== Sus scrofa CTDP1 – RNA polymerase II subunit A C-terminal domain phosphatase ==

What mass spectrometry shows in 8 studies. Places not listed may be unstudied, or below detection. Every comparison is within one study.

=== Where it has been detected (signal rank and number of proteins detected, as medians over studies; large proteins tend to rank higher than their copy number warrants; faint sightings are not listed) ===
endometrium; no. 2700 of 5100 (1 study)
granulosa cells; no. 2500 of 3700 (2 studies, 2100 to 2800)
right atrium; no. 3300 of 5200 (1 study)
right ventricle; no. 3200 of 5000 (1 study)
left ventricle; no. 3200 of 5000 (1 study)
left atrium; no. 3300 of 5200 (1 study)
pancreas; no. 4000 of 6500 (2 studies, 3400 to 4400)
pancreatic ductal organoids; no. 4700 of 8300 (1 study)

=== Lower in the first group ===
longissimus dorsi muscle of large-body Lijiang pigs | 6 months vs 0 months old, large-body Lijiang pigs | 3-fold (n=3)